Title: Integrin beta (Itgb1), Cricetulus griseus

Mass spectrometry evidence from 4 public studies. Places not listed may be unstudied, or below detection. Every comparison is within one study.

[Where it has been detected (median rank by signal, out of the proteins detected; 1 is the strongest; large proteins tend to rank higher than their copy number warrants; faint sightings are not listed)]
• CHO-K1GS cells; no. 64 of 4700 (1 study)
• CHO-K1 cells; no. 130 of 3700 (4 studies, 110 to 270)

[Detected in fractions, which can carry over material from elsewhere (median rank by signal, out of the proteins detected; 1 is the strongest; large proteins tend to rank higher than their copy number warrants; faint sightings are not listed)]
• CHO-K1 cells, microvesicles; no. 10 of 300 (1 study)
• CHO-K1 cells, extracellular vesicles; no. 26 of 280 (1 study)

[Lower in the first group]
• stationary phase (168 h) vs exponential growth phase (96 h) [non-antibody-producing CHO-K1GS cells grown in shake-flask culture]: 2.4x (n=4)

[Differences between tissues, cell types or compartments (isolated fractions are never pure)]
• small extracellular vesicles vs microvesicles, late death phase [Cricetulus griseus CHO-K1 cells]: 25x lower (n=2)
• small extracellular vesicles vs soluble host cell protein, late death phase [Cricetulus griseus CHO-K1 cells]: quantified only in EV late death (n=2)